Proteome of young Saccharomyces cerevisiae cells grown on 2% glucose (1 to 247 of 2974)

Budding yeast divide asymmetrically, and a mother cell's replicative age is the number of daughters it has produced. These whole-cell extracts come from young cells, taken as the unlabelled fraction after biotin-tagged mother cells were sorted out of a culture kept in logarithmic growth in synthetic complete medium with 2% glucose.

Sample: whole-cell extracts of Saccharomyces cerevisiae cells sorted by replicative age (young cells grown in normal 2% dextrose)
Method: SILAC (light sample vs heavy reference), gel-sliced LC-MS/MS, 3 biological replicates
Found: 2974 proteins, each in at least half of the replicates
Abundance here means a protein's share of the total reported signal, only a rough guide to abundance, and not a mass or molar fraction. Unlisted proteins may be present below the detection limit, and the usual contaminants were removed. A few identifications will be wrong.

PDC1 – Pyruvate decarboxylase isozyme 1 [P06169]; 4.5%
ENO2 – Enolase 2 [P00925]; 3.8%
TDH3 – Glyceraldehyde-3-phosphate dehydrogenase 3 [P00359]; 3.5%
PGK1 – Phosphoglycerate kinase [P00560]; 3.2%
CDC19 – Pyruvate kinase 1 [P00549]; 2.7%
HSC82 – ATP-dependent molecular chaperone HSC82 [P15108]; 1.8%
EFT1 – Elongation factor 2 [P32324]; 1.8%
ADH1 – Alcohol dehydrogenase 1 [P00330]; 1.8%
SSA2 – Heat shock protein SSA2 [P10592]; 1.7%
TEF1 – Elongation factor 1-alpha [P02994]; 1.6%
FBA1 – Fructose-bisphosphate aldolase [P14540]; 1.5%
SSB1 – Ribosome-associated molecular chaperone SSB1 [P11484]; 1.4%
GPM1 – Phosphoglycerate mutase 1 [P00950]; 1.4%
FAS2 – Fatty acid synthase subunit alpha [P19097]; 1.2%
MET6 – 5-methyltetrahydropteroyltriglutamate--homocysteine methyltransferase [P05694]; 1.1%
FAS1 – Fatty acid synthase subunit beta [P07149]; 0.97%
PGI1 – Glucose-6-phosphate isomerase [P12709]; 0.89%
SAH1 – Adenosylhomocysteinase [P39954]; 0.79%
YEF3 – Elongation factor 3A [P16521]; 0.67%
RPS4A/RPS4B – Small ribosomal subunit protein eS4A [P0CX35]; 0.66%
VMA1 – V-type proton ATPase catalytic subunit A [P17255]; 0.65%
TPI1 – Triosephosphate isomerase [P00942]; 0.61%
RPL8B – Large ribosomal subunit protein eL8B [P29453]; 0.6%
PMA1 – Plasma membrane ATPase 1 [P05030]; 0.59%
SSE1 – Heat shock protein homolog SSE1 [P32589]; 0.59%
RPL7B – Large ribosomal subunit protein uL30B [Q12213]; 0.58%
RPL3 – Large ribosomal subunit protein uL3 [P14126]; 0.56%
ENO1 – Enolase 1 [P00924]; 0.53%
SSC1 – Heat shock protein SSC1, mitochondrial [P12398]; 0.51%
PFK1 – ATP-dependent 6-phosphofructokinase subunit alpha [P16861]; 0.51%
RPL2A/RPL2B – Large ribosomal subunit protein uL2A [P0CX45]; 0.49%
ACC1 – Acetyl-CoA carboxylase [Q00955]; 0.48%
RPP0 – Large ribosomal subunit protein uL10 [P05317]; 0.44%
RPS6A/RPS6B – Small ribosomal subunit protein eS6A [P0CX37]; 0.44%
CDC60 – Leucine--tRNA ligase, cytoplasmic [P26637]; 0.44%
ALD6 – Magnesium-activated aldehyde dehydrogenase, cytosolic [P54115]; 0.43%
SHM2 – Serine hydroxymethyltransferase, cytosolic [P37291]; 0.43%
ASC1 – Small ribosomal subunit protein RACK1 [P38011]; 0.43%
TKL1 – Transketolase 1 [P23254]; 0.43%
RPS3 – Small ribosomal subunit protein uS3 [P05750]; 0.42%
RPS9B – Small ribosomal subunit protein uS4B [P05755]; 0.41%
ILV5 – Ketol-acid reductoisomerase, mitochondrial [P06168]; 0.4%
RPS2 – Small ribosomal subunit protein uS5 [P25443]; 0.39%
RPS7A – Small ribosomal subunit protein eS7A [P26786]; 0.39%
HSP60 – Heat shock protein 60, mitochondrial [P19882]; 0.38%
PAB1 – Polyadenylate-binding protein, cytoplasmic and nuclear [P04147]; 0.38%
TDH1 – Glyceraldehyde-3-phosphate dehydrogenase 1 [P00360]; 0.38%
HXK2 – Hexokinase-2 [P04807]; 0.38%
GPP1 – Glycerol-1-phosphate phosphohydrolase 1 [P41277]; 0.37%
ILS1 – Isoleucine--tRNA ligase, cytoplasmic [P09436]; 0.35%
RPL4A/RPL4B – Large ribosomal subunit protein uL4A [P10664]; 0.35%
ACT1 – Actin [P60010]; 0.34%
RPL1A/RPL1B – Large ribosomal subunit protein uL1A [P0CX43]; 0.34%
RPL13B – Large ribosomal subunit protein eL13B [P40212]; 0.33%
URA2 – Multifunctional protein URA2 [P07259]; 0.32%
SCP160 – Protein SCP160 [P06105]; 0.32%
RPS17A/RPS17B – Small ribosomal subunit protein eS17A [P02407]; 0.31%
RPS18A/RPS18B – Small ribosomal subunit protein uS13A [P0CX55]; 0.31%
RPL11A/RPL11B – Large ribosomal subunit protein uL5A [P0C0W9]; 0.31%
RPS24A/RPS24B – Small ribosomal subunit protein eS24A [P0CX31]; 0.3%
CYS4 – Cystathionine beta-synthase [P32582]; 0.3%
IPP1 – Inorganic pyrophosphatase [P00817]; 0.3%
RPL27A/RPL27B – Large ribosomal subunit protein eL27A [P0C2H6]; 0.3%
RPL9B – Large ribosomal subunit protein uL6B [P51401]; 0.3%
RPS20 – Small ribosomal subunit protein uS10 [P38701]; 0.3%
SSA1 – Heat shock protein SSA1 [P10591]; 0.3%
RPS1A – Small ribosomal subunit protein eS1A [P33442]; 0.29%
TIF1 – ATP-dependent RNA helicase eIF4A [P10081]; 0.29%
PSA1 – Mannose-1-phosphate guanyltransferase [P41940]; 0.28%
GND1 – 6-phosphogluconate dehydrogenase, decarboxylating 1 [P38720]; 0.27%
RPL25 – Large ribosomal subunit protein uL23 [P04456]; 0.27%
CDC48 – Cell division control protein 48 [P25694]; 0.27%
TDH2 – Glyceraldehyde-3-phosphate dehydrogenase 2 [P00358]; 0.27%
RPS8A/RPS8B – Small ribosomal subunit protein eS8A [P0CX39]; 0.27%
AHP1 – Peroxiredoxin AHP1 [P38013]; 0.26%
GRS1 – Glycine--tRNA ligase 1, mitochondrial [P38088]; 0.26%
HSP104 – Heat shock protein 104 [P31539]; 0.26%
ACO1 – Aconitate hydratase, mitochondrial [P19414]; 0.26%
RPS11A/RPS11B – Small ribosomal subunit protein uS17A [P0CX47]; 0.25%
RPS5 – Small ribosomal subunit protein uS7 [P26783]; 0.25%
BMH1 – Protein BMH1 [P29311]; 0.24%
ALA1 – Alanine--tRNA ligase, mitochondrial [P40825]; 0.24%
RPS19A – Small ribosomal subunit protein eS19A [P07280]; 0.24%
RPL12A/RPL12B – Large ribosomal subunit protein uL11A [P0CX53]; 0.24%
RPL17A – Large ribosomal subunit protein uL22A [P05740]; 0.24%
RPL21B – Large ribosomal subunit protein eL21B [Q12672]; 0.24%
THR4 – Threonine synthase [P16120]; 0.24%
TAL1 – Transaldolase [P15019]; 0.23%
RPS12 – Small ribosomal subunit protein eS12 [P48589]; 0.23%
ADE3 – C-1-tetrahydrofolate synthase, cytoplasmic [P07245]; 0.23%
PFK2 – ATP-dependent 6-phosphofructokinase subunit beta [P16862]; 0.23%
TY1B-ER1/TY1B-LR2/TY1B-PL – Transposon Ty1-ER1 Gag-Pol polyprotein [Q03612]; 0.22%
RPL26A – Large ribosomal subunit protein uL24A [P05743]; 0.22%
ATP1 – ATP synthase subunit alpha, mitochondrial [P07251]; 0.21%
RPL6B – Large ribosomal subunit protein eL6B [P05739]; 0.21%
HXK1 – Hexokinase-1 [P04806]; 0.21%
RPL16B – Large ribosomal subunit protein uL13B [P26785]; 0.21%
VMA2 – V-type proton ATPase subunit B [P16140]; 0.21%
STI1 – Heat shock protein STI1 [P15705]; 0.21%
UGP1 – UTP--glucose-1-phosphate uridylyltransferase [P32861]; 0.2%
KAP123 – Importin subunit beta-4 [P40069]; 0.2%
PDI1 – Protein disulfide-isomerase [P17967]; 0.2%
RPS16A/RPS16B – Small ribosomal subunit protein uS9A [P0CX51]; 0.2%
RPL5 – Large ribosomal subunit protein uL18 [P26321]; 0.19%
GAS1 – 1,3-beta-glucanosyltransferase GAS1 [P22146]; 0.19%
TRP5 – Tryptophan synthase [P00931]; 0.19%
TEF4 – Elongation factor 1-gamma 2 [P36008]; 0.19%
SUB2 – ATP-dependent RNA helicase SUB2 [Q07478]; 0.19%
RPS22B/RPS22A – Small ribosomal subunit protein uS8B [Q3E7Y3]; 0.19%
RPL14B – Large ribosomal subunit protein eL14B [P38754]; 0.19%
RPL33A – Large ribosomal subunit protein eL33A [P05744]; 0.19%
OLA1 – Obg-like ATPase 1 [P38219]; 0.18%
SAM2 – S-adenosylmethionine synthase 2 [P19358]; 0.18%
ADE6 – Phosphoribosylformylglycinamidine synthase [P38972]; 0.18%
RPL20A/RPL20B – Large ribosomal subunit protein eL20A [P0CX23]; 0.18%
VMA4 – V-type proton ATPase subunit E [P22203]; 0.18%
HOM6 – Homoserine dehydrogenase [P31116]; 0.18%
RPL10 – Large ribosomal subunit protein uL16 [P41805]; 0.17%
UBA1 – Ubiquitin-activating enzyme E1 1 [P22515]; 0.17%
SSZ1 – Ribosome-associated complex subunit SSZ1 [P38788]; 0.17%
SES1 – Serine--tRNA ligase, cytoplasmic [P07284]; 0.17%
EFB1 – Elongation factor 1-beta [P32471]; 0.17%
ARO1 – Pentafunctional AROM polypeptide [P08566]; 0.17%
ATP2 – ATP synthase subunit beta, mitochondrial [P00830]; 0.17%
YDR341C – Arginine--tRNA ligase, cytoplasmic [Q05506]; 0.17%
POR1 – Non-selective voltage-gated ion channel 1 [P04840]; 0.16%
FAA1 – Long-chain-fatty-acid--CoA ligase 1 [P30624]; 0.16%
RPS0A – Small ribosomal subunit protein uS2A [P32905]; 0.16%
IMD3 – Inosine-5'-monophosphate dehydrogenase 3 [P50095]; 0.16%
MCX1 – ATP-dependent clpX-like chaperone, mitochondrial [P38323]; 0.15%
RPL28 – Large ribosomal subunit protein uL15 [P02406]; 0.15%
FRS2 – Phenylalanine--tRNA ligase alpha subunit [P15625]; 0.15%
ADE17 – Bifunctional purine biosynthesis protein ADE17 [P38009]; 0.15%
RPS23A/RPS23B – Small ribosomal subunit protein uS12A [P0CX29]; 0.15%
GUS1 – Glutamate--tRNA ligase, cytoplasmic [P46655]; 0.15%
ACS2 – Acetyl-coenzyme A synthetase 2 [P52910]; 0.15%
HYP2 – Eukaryotic translation initiation factor 5A-1 [P23301]; 0.15%
ASN2 – Asparagine synthetase [glutamine-hydrolyzing] 2 [P49090]; 0.14%
SRP102 – Signal recognition particle receptor subunit beta [P36057]; 0.14%
ARO8 – Aromatic/aminoadipate aminotransferase 1 [P53090]; 0.14%
CHC1 – Clathrin heavy chain [P22137]; 0.14%
GUA1 – GMP synthase [glutamine-hydrolyzing] [P38625]; 0.14%
RPL19A/RPL19B – Large ribosomal subunit protein eL19A [P0CX82]; 0.14%
RPL18A/RPL18B – Large ribosomal subunit protein eL18A [P0CX49]; 0.14%
RPS13 – Small ribosomal subunit protein uS15 [P05756]; 0.14%
RPL15A – Large ribosomal subunit protein eL15A [P05748]; 0.14%
RPS14A – Small ribosomal subunit protein uS11A [P06367]; 0.14%
ERG20 – Farnesyl pyrophosphate synthase [P08524]; 0.14%
RPL35A/RPL35B – Large ribosomal subunit protein uL29A [P0CX84]; 0.13%
HIS4 – Histidine biosynthesis trifunctional protein [P00815]; 0.13%
RPL31B – Large ribosomal subunit protein eL31B [P0C2H9]; 0.13%
YHR020W – Putative proline--tRNA ligase YHR020W [P38708]; 0.13%
GSP1 – GTP-binding nuclear protein GSP1/CNR1 [P32835]; 0.13%
DED1 – ATP-dependent RNA helicase DED1 [P06634]; 0.13%
APE2 – Aminopeptidase 2, mitochondrial [P32454]; 0.13%
SAC6 – Fimbrin [P32599]; 0.13%
KAR2 – Endoplasmic reticulum chaperone BiP [P16474]; 0.13%
VPS1 – Vacuolar protein sorting-associated protein 1 [P21576]; 0.13%
RPL32 – Large ribosomal subunit protein eL32 [P38061]; 0.12%
LAT1 – Dihydrolipoyllysine-residue acetyltransferase component of pyruvate dehydrogenase complex, mitochondrial [P12695]; 0.12%
LEU1 – 3-isopropylmalate dehydratase [P07264]; 0.12%
RPS15 – Small ribosomal subunit protein uS19 [Q01855]; 0.12%
ILV3 – Dihydroxy-acid dehydratase, mitochondrial [P39522]; 0.12%
RPL34B – Large ribosomal subunit protein eL34B [P40525]; 0.12%
FRS1 – Phenylalanine--tRNA ligase beta subunit [P15624]; 0.12%
RPS25A – Small ribosomal subunit protein eS25A [Q3E792]; 0.12%
GLK1 – Glucokinase-1 [P17709]; 0.12%
APE3 – Aminopeptidase Y [P37302]; 0.11%
GLT1 – Glutamate synthase [NADH] [Q12680]; 0.11%
URA1 – Dihydroorotate dehydrogenase (fumarate) [P28272]; 0.11%
ADE16 – Bifunctional purine biosynthesis protein ADE16 [P54113]; 0.11%
ADE13 – Adenylosuccinate lyase [Q05911]; 0.11%
RPS27A/RPS27B – Small ribosomal subunit protein eS27A [P35997]; 0.11%
RPS7B – Small ribosomal subunit protein eS7B [P48164]; 0.11%
ADK1 – Adenylate kinase [P07170]; 0.11%
GPD1 – Glycerol-3-phosphate dehydrogenase [NAD(+)] 1 [Q00055]; 0.11%
CCW14 – Covalently-linked cell wall protein 14 [O13547]; 0.11%
LPD1 – Dihydrolipoyl dehydrogenase, mitochondrial [P09624]; 0.11%
RPS31/UBI4 – Ubiquitin-ribosomal protein eS31 fusion protein [P05759]; 0.11%
PET9 – ADP,ATP carrier protein 2 [P18239]; 0.1%
ERG13 – Hydroxymethylglutaryl-CoA synthase [P54839]; 0.1%
GDH1 – NADP-specific glutamate dehydrogenase 1 [P07262]; 0.1%
HOM2 – Aspartate-semialdehyde dehydrogenase [P13663]; 0.1%
RPS0B – Small ribosomal subunit protein uS2B [P46654]; 0.1%
SEC53 – Phosphomannomutase [P07283]; 0.1%
ILV2 – Acetolactate synthase catalytic subunit, mitochondrial [P07342]; 0.1%
RPL24A – Large ribosomal subunit protein eL24A [P04449]; 0.099%
RPL36B – Large ribosomal subunit protein eL36B [O14455]; 0.099%
WTM1 – Transcriptional modulator WTM1 [Q12363]; 0.098%
DUG1 – Cys-Gly metallodipeptidase DUG1 [P43616]; 0.097%
DAK1 – Dihydroxyacetone kinase 1 [P54838]; 0.095%
URA7 – CTP synthase 1 [P28274]; 0.095%
HSP82 – ATP-dependent molecular chaperone HSP82 [P02829]; 0.094%
IDH2 – Isocitrate dehydrogenase [NAD] subunit 2, mitochondrial [P28241]; 0.093%
SOD1 – Superoxide dismutase [Cu-Zn] [P00445]; 0.092%
MES1 – Methionine--tRNA ligase, cytoplasmic [P00958]; 0.092%
RNA1 – Ran GTPase-activating protein 1 [P11745]; 0.092%
OYE2 – NADPH dehydrogenase 2 [Q03558]; 0.091%
PYP1 – Polyol phosphate phosphatase PYP1 [P53981]; 0.091%
HTB1/HTB2 – Histone H2B.1 [P02293]; 0.09%
ADO1 – Adenosine kinase [P47143]; 0.089%
STM1 – Suppressor protein STM1 [P39015]; 0.089%
ADH3 – Alcohol dehydrogenase 3, mitochondrial [P07246]; 0.088%
TSA1 – Peroxiredoxin TSA1 [P34760]; 0.088%
TMA19 – Translationally-controlled tumor protein homolog [P35691]; 0.087%
PMI40 – Mannose-6-phosphate isomerase [P29952]; 0.087%
SUP45 – Eukaryotic peptide chain release factor subunit 1 [P12385]; 0.087%
RPG1 – Eukaryotic translation initiation factor 3 subunit A [P38249]; 0.087%
TRR1 – Thioredoxin reductase 1 [P29509]; 0.087%
RPL8A – Large ribosomal subunit protein eL8A [P17076]; 0.086%
RTN1 – Reticulon-like protein 1 [Q04947]; 0.084%
GLN4 – Glutamine--tRNA ligase [P13188]; 0.084%
RPO21 – DNA-directed RNA polymerase II subunit RPB1 [P04050]; 0.083%
GCN1 – eIF-2-alpha kinase activator GCN1 [P33892]; 0.082%
LSP1 – Sphingolipid long chain base-responsive protein LSP1 [Q12230]; 0.082%
RPL16A – Large ribosomal subunit protein uL13A [P26784]; 0.081%
SEC31 – Protein transport protein SEC31 [P38968]; 0.081%
ADE1 – Phosphoribosylaminoimidazole-succinocarboxamide synthase [P27616]; 0.081%
CPA2 – Carbamoyl phosphate synthase arginine-specific large chain [P03965]; 0.08%
CYS3 – Cystathionine gamma-lyase [P31373]; 0.08%
MMF1 – Protein MMF1, mitochondrial [P40185]; 0.08%
ABP1 – Actin-binding protein [P15891]; 0.079%
YDL124W – NADPH-dependent alpha-keto amide reductase [Q07551]; 0.079%
RPA190 – DNA-directed RNA polymerase I subunit RPA190 [P10964]; 0.079%
RPL23A/RPL23B – Large ribosomal subunit protein uL14A [P0CX41]; 0.077%
VAS1 – Valine--tRNA ligase, mitochondrial [P07806]; 0.077%
COF1 – Cofilin [Q03048]; 0.077%
CCT3 – T-complex protein 1 subunit gamma [P39077]; 0.077%
RNR4 – Ribonucleoside-diphosphate reductase small chain 2 [P49723]; 0.077%
SPE3 – Spermidine synthase SPE3 [Q12074]; 0.077%
PGM2 – Phosphoglucomutase 2 [P37012]; 0.076%
TOM70 – Mitochondrial import receptor subunit TOM70 [P07213]; 0.075%
THS1 – Threonine--tRNA ligase, cytoplasmic [P04801]; 0.074%
ADE57 – Bifunctional purine biosynthetic protein ADE5,7 [P07244]; 0.073%
RPL30 – Large ribosomal subunit protein eL30 [P14120]; 0.073%
PYC1 – Pyruvate carboxylase 1 [P11154]; 0.071%
ERG10 – Acetyl-CoA acetyltransferase [P41338]; 0.071%
PIL1 – Sphingolipid long chain base-responsive protein PIL1 [P53252]; 0.07%
HTA1/HTA2 – Histone H2A.1 [P04911]; 0.07%
YRB1 – Ran-specific GTPase-activating protein 1 [P41920]; 0.069%
SRV2 – Adenylyl cyclase-associated protein [P17555]; 0.069%
ASN1 – Asparagine synthetase [glutamine-hydrolyzing] 1 [P49089]; 0.069%
NEW1 – [NU+] prion formation protein 1 [Q08972]; 0.068%
ERG6 – Sterol 24-C-methyltransferase ERG6 [P25087]; 0.068%
YOP1 – Protein YOP1 [Q12402]; 0.067%
PDA1 – Pyruvate dehydrogenase E1 component subunit alpha, mitochondrial [P16387]; 0.067%
TPS2 – Trehalose-phosphatase [P31688]; 0.067%

Glycolytic enzymes lead the list (pyruvate decarboxylase PDC1, enolase ENO2, GAPDH TDH3, phosphoglycerate kinase PGK1, pyruvate kinase CDC19), together with alcohol dehydrogenase ADH1. This fits fermentative growth on high glucose. Chaperones, translation elongation factors and ribosomal proteins make up much of the rest of the top.